# Os05g0149800, Os05g0149800 protein, Oryza sativa [Q65XE2]

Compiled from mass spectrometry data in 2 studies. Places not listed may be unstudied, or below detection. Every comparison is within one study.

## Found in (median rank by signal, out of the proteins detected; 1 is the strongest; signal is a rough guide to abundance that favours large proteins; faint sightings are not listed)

- shoot — no. 2900 of 4300 (1 study)
- shoot (Oryza sativa with Rhizoctonia solani) — no. 3000 of 4300 (1 study)

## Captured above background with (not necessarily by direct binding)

- pull-down from GPX1-overexpressing line vs wild type, in pull-downs from native extracts of 2-week-old rice seedlings: 6-fold (n=3)